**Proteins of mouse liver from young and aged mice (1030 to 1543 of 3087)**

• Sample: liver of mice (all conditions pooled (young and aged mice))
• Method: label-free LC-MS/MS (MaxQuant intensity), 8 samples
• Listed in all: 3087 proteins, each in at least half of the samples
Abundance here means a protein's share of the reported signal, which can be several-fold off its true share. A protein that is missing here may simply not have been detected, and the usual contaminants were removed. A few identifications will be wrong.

Nars1 [Q8BP47]: 57 ppm; Cyp8b1 [O88962]: 57 ppm; Ncln [Q8VCM8]: 56 ppm; Prep [Q9QUR6]: 56 ppm; Lhpp [Q9D7I5]: 56 ppm; Apool [Q78IK4]: 56 ppm; Gchfr [P99025]: 56 ppm; Naxe [Q8K4Z3]: 56 ppm; Nlrx1 [Q3TL44]: 55 ppm; Itih2 [Q61703]: 55 ppm; Rps23 [P62267]: 55 ppm; Pycr3 [Q9DCC4]: 55 ppm; Septin9 [Q80UG5]: 55 ppm; Cpne3 [Q8BT60]: 55 ppm; Psmb3 [Q9R1P1]: 55 ppm; Rab10 [P61027]: 55 ppm; Set [Q9EQU5]: 55 ppm; Endog [O08600]: 54 ppm; Mri1 [Q9CQT1]: 54 ppm.
Eif3g [Q9Z1D1]: 54 ppm; Fabp2 [P55050]: 54 ppm; Acp6 [Q8BP40]: 54 ppm; Gsr [P47791]: 54 ppm; Rpl15 [Q9CZM2]: 54 ppm; Gvin1 [Q80SU7]: 54 ppm; Faah [O08914]: 54 ppm; Twf1 [Q91YR1]: 54 ppm; Ctsa [P16675]: 53 ppm; Cdc42 [P60766]: 53 ppm; Gusb [P12265]: 53 ppm; Urah [Q9CRB3]: 53 ppm; Dhtkd1 [A2ATU0]: 53 ppm; Btf3l4 [Q9CQH7]: 53 ppm; Acot12 [Q9DBK0]: 52 ppm; Cops4 [O88544]: 52 ppm; Ranbp1 [P34022]: 52 ppm; Ggcx [Q9QYC7]: 52 ppm; Rab2a [P53994]: 52 ppm.
Aacs [Q9D2R0]: 52 ppm; Vdac3 [Q60931]: 52 ppm; Cope [O89079]: 51 ppm; Copz1 [P61924]: 51 ppm; Usp9x [P70398]: 51 ppm; Cpq [Q9WVJ3]: 51 ppm; Sf3b1 [Q99NB9]: 51 ppm; Csnk2a1 [Q60737]: 51 ppm; Ndufb3 [Q9CQZ6]: 51 ppm; Eif2s2 [Q99L45]: 51 ppm; Ndufb7 [Q9CR61]: 50 ppm; Scrn3 [Q3TMH2]: 50 ppm; Rbmxl1 [Q91VM5]: 50 ppm; Pitrm1 [Q8K411]: 50 ppm; Ppt1 [O88531]: 50 ppm; Ndufs7 [Q9DC70]: 50 ppm; Clta [O08585]: 50 ppm; Hnrnph1 [O35737]: 49 ppm; Kng1 [O08677]: 49 ppm.
Prkar2a [P12367]: 49 ppm; Srsf2 [Q62093]: 49 ppm; Acacb [E9Q4Z2]: 49 ppm; Cbr3 [Q8K354]: 49 ppm, detected in 5 of 8; Otub1 [Q7TQI3]: 49 ppm; Ptgr3 [Q8BGC4]: 49 ppm; Creg1 [O88668]: 49 ppm; Huwe1 [Q7TMY8]: 48 ppm; Glrx3 [Q9CQM9]: 48 ppm; Atl2 [Q6PA06]: 48 ppm; Map2k1 [P31938]: 48 ppm; Elavl1 [P70372]: 48 ppm; Rnpep [Q8VCT3]: 48 ppm; Hars1 [Q61035]: 48 ppm; Ehd1 [Q9WVK4]: 48 ppm; Dlg1 [Q811D0]: 48 ppm; Ctsh [P49935]: 48 ppm; Nudt12 [Q9DCN1]: 48 ppm; Manf [Q9CXI5]: 47 ppm.
Dnajb11 [Q99KV1]: 47 ppm; C1qbp [O35658]: 47 ppm; Psmd14 [O35593]: 47 ppm; Dnm2 [P39054]: 47 ppm; Gars1 [Q9CZD3]: 47 ppm; Rac1 [P63001]: 47 ppm; Cstb [Q62426]: 47 ppm; Pigr [O70570]: 47 ppm; Ddc [O88533]: 47 ppm; Jup [Q02257]: 46 ppm; Rpl22 [P67984]: 46 ppm; Fermt2 [Q8CIB5]: 46 ppm; Stbd1 [Q8C7E7]: 46 ppm; Gspt1 [Q8R050]: 46 ppm; Rmdn1 [Q9DCV4]: 46 ppm; Nudc [O35685]: 45 ppm; Pcyox1 [Q9CQF9]: 45 ppm; Fau [P62862]: 45 ppm; Usp14 [Q9JMA1]: 45 ppm.
Gdi1 [P50396]: 45 ppm; Myg1 [Q9JK81]: 44 ppm; Ptms [Q9D0J8]: 44 ppm; Ahsg [P29699]: 44 ppm; Scpep1 [Q920A5]: 44 ppm; Srprb [P47758]: 44 ppm; Alyref [O08583]: 44 ppm; Ubr4 [A2AN08]: 44 ppm; Mocs1 [Q5RKZ7]: 44 ppm; Cad [B2RQC6]: 44 ppm; Nfs1 [Q9Z1J3]: 44 ppm; Ube2v1 [Q9CZY3]: 44 ppm; Arpc5 [Q9CPW4]: 44 ppm; FAM120A [Q6A0A9]: 44 ppm; Rab6a/Rab6b [P35279]: 43 ppm; Kif5b [Q61768]: 43 ppm; Ca5a [P23589]: 43 ppm; Plin3 [Q9DBG5]: 43 ppm; Npepps [Q11011]: 43 ppm.
Cyp7b1 [Q60991]: 43 ppm; Sec61b [Q9CQS8]: 43 ppm; Hsph1 [Q61699]: 43 ppm; Spcs2 [Q9CYN2]: 42 ppm; Epb41 [P48193]: 42 ppm; Tpd52l2 [Q9CYZ2]: 42 ppm; Q5EBG8 (Uncharacterized protein C1orf50 homolog): 42 ppm; Cltb [Q6IRU5]: 42 ppm; Pdlim1 [O70400]: 42 ppm; Akr1b1 [P45376]: 42 ppm; Rpl34 [Q9D1R9]: 42 ppm; Irgm1 [Q60766]: 42 ppm; Gfm1 [Q8K0D5]: 42 ppm; Abcb4 [P21440]: 42 ppm; Ap2m1 [P84091]: 42 ppm; Rab18 [P35293]: 41 ppm; Snx3 [O70492]: 41 ppm; Snx5 [Q9D8U8]: 41 ppm; Acot13 [Q9CQR4]: 41 ppm.
Prps1 [Q9D7G0]: 41 ppm; Atp6v1b2 [P62814]: 41 ppm; Psmd9 [Q9CR00]: 41 ppm; Cobll1 [Q3UMF0]: 41 ppm; Fam162a [Q9D6U8]: 41 ppm; Uqcr10 [Q8R1I1]: 41 ppm; Galt [Q03249]: 41 ppm; Steap4 [Q923B6]: 41 ppm; Oxsm [Q9D404]: 41 ppm; Gnai2 [P08752]: 41 ppm; Ppm1b [P36993]: 41 ppm; Ndufb1 [P0DN34]: 40 ppm; Ptma [P26350]: 40 ppm; Ahsa1 [Q8BK64]: 40 ppm; Scfd1 [Q8BRF7]: 40 ppm; Ociad1 [Q9CRD0]: 40 ppm; Eml2 [Q7TNG5]: 40 ppm; Emc1 [Q8C7X2]: 40 ppm; Stat3 [P42227]: 40 ppm.
Tfam [P40630]: 40 ppm; Atp5f1e [P56382]: 40 ppm; G3bp2 [P97379]: 40 ppm; Gstm7 [Q80W21]: 40 ppm; Eftud2 [O08810]: 40 ppm; Dusp3 [Q9D7X3]: 40 ppm; Asph [Q8BSY0]: 40 ppm; Fbl [P35550]: 39 ppm; Cyp2d11 [P24457]: 39 ppm; Eif3i [Q9QZD9]: 39 ppm; Pacsin3 [Q99JB8]: 39 ppm; Mcfd2 [Q8K5B2]: 39 ppm; Srsf7 [Q8BL97]: 39 ppm; Sephs1 [Q8BH69]: 39 ppm; Tra2b [P62996]: 39 ppm; Ndufs5 [Q99LY9]: 39 ppm; Rps27l [Q6ZWY3]: 39 ppm, detected in 7 of 8; Rhoa [Q9QUI0]: 39 ppm; Afg3l2 [Q8JZQ2]: 39 ppm.
Lamp2 [P17047]: 39 ppm; Alcam [Q61490]: 38 ppm; Apmap [Q9D7N9]: 38 ppm; Smc1a [Q9CU62]: 38 ppm; Dnaja2 [Q9QYJ0]: 38 ppm; Eif3j1/Eif3j2 [Q3UGC7]: 38 ppm; Samm50 [Q8BGH2]: 38 ppm; Fahd2a [Q3TC72]: 38 ppm; Psmd5 [Q8BJY1]: 38 ppm; Dctn1 [O08788]: 38 ppm; Sfxn2 [Q925N2]: 37 ppm; Cyp4v2 [Q9DBW0]: 37 ppm; Cgn [P59242]: 37 ppm; Vat1 [Q62465]: 37 ppm; Mlec [Q6ZQI3]: 37 ppm; Erp29 [P57759]: 37 ppm; Ndufa5 [Q9CPP6]: 37 ppm; Mlycd [Q99J39]: 37 ppm; Eif5b [Q05D44]: 37 ppm.
Abcb7 [Q61102]: 36 ppm; Lipa [Q9Z0M5]: 36 ppm; Bzw1 [Q9CQC6]: 36 ppm; Coq6 [Q8R1S0]: 36 ppm; Anxa1 [P10107]: 36 ppm; Rmdn2 [Q8BSE0]: 36 ppm; Slc25a42 [Q8R0Y8]: 36 ppm; Eif4g2 [Q62448]: 36 ppm; Cdc42bpb [Q7TT50]: 36 ppm; Ufc1 [Q9CR09]: 36 ppm; Ppp1r7 [Q3UM45]: 36 ppm; Pdhx [Q8BKZ9]: 36 ppm; Tjp1 [P39447]: 36 ppm; Hacd2 [Q9D3B1]: 36 ppm; Sri [Q6P069]: 36 ppm; Ptges2 [Q8BWM0]: 36 ppm; Thnsl2 [Q80W22]: 36 ppm; Serpinb6 [Q60854]: 35 ppm; Dnaja3 [Q99M87]: 35 ppm.
Gart [Q64737]: 35 ppm; Lrpap1 [P55302]: 35 ppm; Prxl2a [Q9CYH2]: 35 ppm; Psmb7 [P70195]: 35 ppm; Mtdh [Q80WJ7]: 35 ppm; Acot2 [Q9QYR9]: 35 ppm; Nop56 [Q9D6Z1]: 35 ppm; Macf1 [Q9QXZ0]: 34 ppm; Fam136a [Q9CR98]: 34 ppm; Eif5 [P59325]: 34 ppm; Pex5 [O09012]: 34 ppm; Poldip2 [Q91VA6]: 34 ppm; Psmd8 [Q9CX56]: 34 ppm; Pmpca [Q9DC61]: 34 ppm; Ttc39c [Q8VE09]: 34 ppm; Slc25a12 [Q8BH59]: 34 ppm; Hmgcs1 [Q8JZK9]: 34 ppm; Ddx3x/D1Pas1 [Q62167]: 34 ppm; Vps29 [Q9QZ88]: 34 ppm.
Macroh2a1 [Q9QZQ8]: 34 ppm; Hprt1 [P00493]: 34 ppm; Plg [P20918]: 34 ppm; Mup3 [P04939]: 34 ppm; Atp5mj [P56379]: 34 ppm; Asah1 [Q9WV54]: 34 ppm; Csde1 [Q91W50]: 34 ppm; Fahd1 [Q8R0F8]: 34 ppm; Ywhaq [P68254]: 34 ppm; Myo1c [Q9WTI7]: 34 ppm; Ndufa2 [Q9CQ75]: 33 ppm; Hmbs [P22907]: 33 ppm; Nploc4 [P60670]: 33 ppm; Yars1 [Q91WQ3]: 33 ppm; Eif6 [O55135]: 33 ppm; Idi1 [P58044]: 33 ppm; Mat2a [Q3THS6]: 33 ppm; Myo18a [Q9JMH9]: 33 ppm; Mrps35 [Q8BJZ4]: 33 ppm.
Vps13c [Q8BX70]: 33 ppm; Cpped1 [Q8BFS6]: 33 ppm; Dnajc11 [Q5U458]: 33 ppm; Timm50 [Q9D880]: 33 ppm; Napa [Q9DB05]: 33 ppm; Vwa5a [Q99KC8]: 33 ppm; Acp1 [Q9D358]: 33 ppm; Clic1 [Q9Z1Q5]: 33 ppm; Capn2 [O08529]: 33 ppm; Txndc12 [Q9CQU0]: 33 ppm; Selenoo [Q9DBC0]: 32 ppm; Fis1 [Q9CQ92]: 32 ppm; Cyp3a25 [O09158]: 32 ppm; Pitpnb [P53811]: 32 ppm; Tmod3 [Q9JHJ0]: 32 ppm; Rdh16 [O54909]: 31 ppm; Numa1 [E9Q7G0]: 31 ppm; Nap1l4 [Q78ZA7]: 31 ppm; Atp13a1 [Q9EPE9]: 31 ppm.
Mcee [Q9D1I5]: 31 ppm; Pon2 [Q62086]: 31 ppm; Man2b1 [O09159]: 31 ppm; Ubqln1 [Q8R317]: 31 ppm; Dad1 [P61804]: 31 ppm; Atp5mk [Q78IK2]: 31 ppm; Prpsap1 [Q9D0M1]: 31 ppm; Eif2a [Q8BJW6]: 31 ppm; Cotl1 [Q9CQI6]: 31 ppm; Sec13 [Q9D1M0]: 31 ppm; Ap3b1 [Q9Z1T1]: 31 ppm; Gda [Q9R111]: 31 ppm; Strap [Q9Z1Z2]: 31 ppm; Sec63 [Q8VHE0]: 31 ppm; Cdv3 [Q4VAA2]: 30 ppm; Ca1 [P13634]: 30 ppm; Cacybp [Q9CXW3]: 30 ppm; Psmb8 [P28063]: 30 ppm; F2 [P19221]: 30 ppm.
Mtnd4 [P03911]: 30 ppm; Mtpn [P62774]: 30 ppm; Gsn [P13020]: 30 ppm; Eif1 [P48024]: 30 ppm; Mapk14 [P47811]: 30 ppm; Ssb [P32067]: 30 ppm; H2az2/H2az1 [Q3THW5]: 30 ppm; Tmed9 [Q99KF1]: 30 ppm; Gpam [Q61586]: 29 ppm; Sec23b [Q9D662]: 29 ppm; Uchl3/Uchl4 [Q9JKB1]: 29 ppm; Pfas [Q5SUR0]: 29 ppm; Erh [P84089]: 29 ppm; Tmem256 [Q5F285]: 29 ppm; Eif4a3 [Q91VC3]: 29 ppm; Slc26a1 [P58735]: 29 ppm; Erc1 [Q99MI1]: 29 ppm; Prpf19 [Q99KP6]: 29 ppm; Eif3d [O70194]: 29 ppm.
Gjb1 [P28230]: 29 ppm; Pfkfb1 [P70266]: 29 ppm; Hdhd2 [Q3UGR5]: 29 ppm; Gnb2/Gnb4 [P62880]: 29 ppm; Hsd17b11 [Q9EQ06]: 29 ppm; Acp5 [Q05117]: 29 ppm; Pmpcb [Q9CXT8]: 29 ppm; Rps27 [Q6ZWU9]: 29 ppm; Arfgap2 [Q99K28]: 29 ppm; Snrnp70 [Q62376]: 29 ppm; Efhd2 [Q9D8Y0]: 29 ppm; Nsf [P46460]: 29 ppm; Tpm4 [Q6IRU2]: 29 ppm; Trim28 [Q62318]: 29 ppm; Cse1l [Q9ERK4]: 29 ppm; Cyp51a1 [Q8K0C4]: 29 ppm; Soat2 [O88908]: 28 ppm; Mrpl12 [Q9DB15]: 28 ppm; Ufl1 [Q8CCJ3]: 28 ppm.
Eif1ax/Eif1a [Q8BMJ3]: 28 ppm; Arpc1b [Q9WV32]: 28 ppm; Cdc37 [Q61081]: 28 ppm; Dera [Q91YP3]: 28 ppm; Snap23 [O09044]: 28 ppm; Cyp4f14 [Q9EP75]: 28 ppm; Mug2 [P28666]: 28 ppm; Tor1aip2 [Q8BYU6]: 28 ppm; Clec4f [P70194]: 28 ppm; Ifi35 [Q9D8C4]: 28 ppm; Ssr3 [Q9DCF9]: 28 ppm; Aqp1 [Q02013]: 28 ppm; Etf1 [Q8BWY3]: 28 ppm; Sarnp [Q9D1J3]: 28 ppm; Capns1 [O88456]: 28 ppm; Glrx5 [Q80Y14]: 28 ppm; Hist1h2af/H2aj/H2ac15/… [Q8CGP5]: 28 ppm, detected in 7 of 8; Snrpd2 [P62317]: 28 ppm; Map4 [P27546]: 28 ppm.
Nmt1 [O70310]: 28 ppm; Npepl1 [Q6NSR8]: 28 ppm; Xpnpep1 [Q6P1B1]: 28 ppm; Ppif [Q99KR7]: 28 ppm; Inhca [Q9DBD0]: 28 ppm; Clu [Q06890]: 28 ppm; Arf5 [P84084]: 28 ppm; Rdh11 [Q9QYF1]: 27 ppm; Srpra [Q9DBG7]: 27 ppm; Lypla2 [Q9WTL7]: 27 ppm; Hnrnpul2 [Q00PI9]: 27 ppm; Atp6v1e1 [P50518]: 27 ppm; Sf3b3 [Q921M3]: 27 ppm; Pfkl [P12382]: 27 ppm; Mrps22 [Q9CXW2]: 27 ppm; H2-Q10 [P01898]: 27 ppm; Dhx15 [O35286]: 27 ppm; Sdf2l1 [Q9ESP1]: 27 ppm; Eif4e [P63073]: 27 ppm.
Srp54 [P14576]: 27 ppm; Ceacam1/Ceacam2 [P31809]: 27 ppm; Plxnb2 [B2RXS4]: 27 ppm; Gale [Q8R059]: 27 ppm; Adrm1 [Q9JKV1]: 27 ppm; Slc4a1 [P04919]: 26 ppm; Cops3 [O88543]: 26 ppm; Pgm3 [Q9CYR6]: 26 ppm; Srr [Q9QZX7]: 26 ppm; Idh3g [P70404]: 26 ppm; Trmt112 [Q9DCG9]: 26 ppm; Ppcs [Q8VDG5]: 26 ppm; Mix23 [Q8R3Q6]: 26 ppm; Gnb1 [P62874]: 26 ppm; Wars1 [P32921]: 26 ppm; Afmid [Q8K4H1]: 26 ppm; Etnppl [Q8BWU8]: 26 ppm; Tomm22 [Q9CPQ3]: 26 ppm; Gfus [P23591]: 25 ppm.
Tmco1 [Q921L3]: 25 ppm; Scarb1 [Q61009]: 25 ppm; Emc2 [Q9CRD2]: 25 ppm; Naga [Q9QWR8]: 25 ppm; Hdhd5 [Q91WM2]: 25 ppm; Pacsin2 [Q9WVE8]: 25 ppm; Epn1 [Q80VP1]: 25 ppm; Pdlim5 [Q8CI51]: 25 ppm; Rock1 [P70335]: 25 ppm; Map2k2 [Q63932]: 25 ppm; Apoo [Q9DCZ4]: 25 ppm; Mrc1 [Q61830]: 25 ppm; Cmas [Q99KK2]: 25 ppm; Pdcd4 [Q61823]: 25 ppm; Atox1 [O08997]: 25 ppm; Nat8f1 [Q9JIZ0]: 24 ppm; Mov10 [P23249]: 24 ppm; Mesd [Q9ERE7]: 24 ppm; Bcl2l13 [P59017]: 24 ppm.
Itih1 [Q61702]: 24 ppm; Cdk5rap3 [Q99LM2]: 24 ppm; Carhsp1 [Q9CR86]: 24 ppm; Ecpas [Q6PDI5]: 24 ppm; Nap1l1 [P28656]: 24 ppm; Smc3 [Q9CW03]: 24 ppm; Plaa [P27612]: 24 ppm; Slco2b1 [Q8BXB6]: 24 ppm; Blmh [Q8R016]: 24 ppm; Mbnl1 [Q9JKP5]: 24 ppm; Vps25 [Q9CQ80]: 24 ppm; Nudt19 [P11930]: 23 ppm; Thrsp [Q62264]: 23 ppm; Tbca [P48428]: 23 ppm; Erlin2 [Q8BFZ9]: 23 ppm; Tmed4 [Q8R1V4]: 23 ppm; Mapk1 [P63085]: 23 ppm; Srrt [Q99MR6]: 23 ppm; Rsu1 [Q01730]: 23 ppm.
Gpd1l [Q3ULJ0]: 23 ppm; Tln2 [Q71LX4]: 23 ppm; Abcc3 [B2RX12]: 23 ppm; Apex1 [P28352]: 23 ppm; Impa1 [O55023]: 23 ppm; Eefsec [Q9JHW4]: 23 ppm; Akr1e2 [Q9DCT1]: 23 ppm; Rpl39 [P62892]: 23 ppm; Nt5c [Q9JM14]: 23 ppm; Plbd1 [Q8VCI0]: 23 ppm; Zzef1 [Q5SSH7]: 23 ppm; Derl2 [Q8BNI4]: 23 ppm; Tmbim6 [Q9D2C7]: 23 ppm; Tmem214 [Q8BM55]: 23 ppm; S100a9 [P31725]: 23 ppm; Rpl18a [P62717]: 23 ppm; Sh3bgrl [Q9JJU8]: 23 ppm; Snx12 [O70493]: 23 ppm; Pafah2 [Q8VDG7]: 23 ppm.
Ckb [Q04447]: 23 ppm; Septin11 [Q8C1B7]: 23 ppm; Enpp1 [P06802]: 23 ppm; Gmppb [Q8BTZ7]: 23 ppm; Pxmp2 [P42925]: 23 ppm; Eps8l2 [Q99K30]: 22 ppm; Slc16a1 [P53986]: 22 ppm; Tmed2 [Q9R0Q3]: 22 ppm; Cyfip1 [Q7TMB8]: 22 ppm; Aspg [A0JNU3]: 22 ppm; Pcyt1a [P49586]: 22 ppm; Chordc1 [Q9D1P4]: 22 ppm; Ilk [O55222]: 22 ppm; Plin2 [P43883]: 22 ppm, detected in 7 of 8; Stom [P54116]: 22 ppm; Paqr9 [Q6TCG2]: 22 ppm; Srsf5 [O35326]: 22 ppm; Siglec1 [Q62230]: 22 ppm, detected in 6 of 8; Eif3k [Q9DBZ5]: 22 ppm.
Armc1 [Q9D7A8]: 22 ppm; Ppm1a [P49443]: 21 ppm; Hm13 [Q9D8V0]: 21 ppm; Zmpste24 [Q80W54]: 21 ppm, detected in 7 of 8; Gba1 [P17439]: 21 ppm; Sult1b1 [Q9QWG7]: 21 ppm; Coq7 [P97478]: 21 ppm; Faf2 [Q3TDN2]: 21 ppm; Ddx17 [Q501J6]: 21 ppm; Dpp7 [Q9ET22]: 21 ppm; Capn1 [O35350]: 21 ppm; Itpa [Q9D892]: 21 ppm; Gnpnat1 [Q9JK38]: 21 ppm; Atg3 [Q9CPX6]: 21 ppm; Txn2 [P97493]: 21 ppm; Srm [Q64674]: 21 ppm; Bag3 [Q9JLV1]: 21 ppm; Fcgr2 [P08101]: 21 ppm; Usp10 [P52479]: 21 ppm.
Esyt1 [Q3U7R1]: 21 ppm; Agpat2 [Q8K3K7]: 21 ppm; Mtnd5 [P03921]: 21 ppm; Vtn [P29788]: 21 ppm; Nans [Q99J77]: 21 ppm; Myo6 [Q64331]: 21 ppm; Ptges3 [Q9R0Q7]: 21 ppm; Serpinf2 [Q61247]: 21 ppm; Slc22a27/Slc22a19 [Q76M72]: 21 ppm; Rbm3 [O89086]: 20 ppm; Pitpna [P53810]: 20 ppm; Clint1 [Q99KN9]: 20 ppm; Ssbp1 [Q9CYR0]: 20 ppm; Hpgd [Q8VCC1]: 20 ppm; Mybbp1a [Q7TPV4]: 20 ppm; Cops8 [Q8VBV7]: 20 ppm; Cul1 [Q9WTX6]: 20 ppm; Coro1c [Q9WUM4]: 20 ppm; Capza1 [P47753]: 20 ppm.
Cfb [P04186]: 20 ppm; Slc35a3 [Q8R1T4]: 20 ppm; Gimap4 [Q99JY3]: 20 ppm; Ap1m1 [P35585]: 20 ppm; Prelp [Q9JK53]: 20 ppm; Macrod1 [Q922B1]: 20 ppm; Rbbp9 [O88851]: 20 ppm, detected in 7 of 8; Mtrex [Q9CZU3]: 20 ppm, detected in 7 of 8; Ociad2 [Q9D8W7]: 20 ppm; Rbm47 [Q91WT8]: 20 ppm; Lin7a/Lin7b [Q8JZS0]: 20 ppm; Snrpa [Q62189]: 20 ppm; Dmd [P11531]: 20 ppm; Rpl30 [P62889]: 19 ppm; Fkbp1a [P26883]: 19 ppm, detected in 7 of 8; Snrpa1 [P57784]: 19 ppm; Syne2 [Q6ZWQ0]: 19 ppm; Naa16 [Q9DBB4]: 19 ppm; Dcps [Q9DAR7]: 19 ppm, detected in 7 of 8.
Mtx2 [O88441]: 19 ppm.